## Solanum lycopersicum Alpha-mannosidase (LOC100500729) [E0XN34]

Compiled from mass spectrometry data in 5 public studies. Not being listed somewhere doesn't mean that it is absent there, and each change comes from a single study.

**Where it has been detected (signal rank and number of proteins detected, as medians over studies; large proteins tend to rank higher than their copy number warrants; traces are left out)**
- leaf; rank 140 of 2100 (1 study)
- xylem sap; rank 65 of 340 (1 study)
- xylem sap (Solanum lycopersicum with Fusarium oxysporum); rank 100 of 360 (1 study)
- stamen; rank 610 of 2100 (1 study)
- pollen; rank 1800 of 3000 (1 study)

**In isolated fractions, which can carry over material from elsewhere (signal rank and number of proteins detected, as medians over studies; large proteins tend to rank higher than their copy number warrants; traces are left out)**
- leaf, apoplast; rank 34 of 520 (1 study)